Cricetulus griseus ADP-ribosylhydrolase ARH3 (I79_007194) [G3H9W3]

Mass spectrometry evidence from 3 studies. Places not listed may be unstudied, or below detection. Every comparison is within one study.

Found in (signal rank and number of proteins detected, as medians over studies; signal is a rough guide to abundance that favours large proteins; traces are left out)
V79 cells | no. 1500 of 2200 (1 study)
CHO-K1 cells | no. 2300 of 5000 (2 studies, 2000 to 2700)
CHO-K1GS cells | no. 3000 of 4700 (1 study)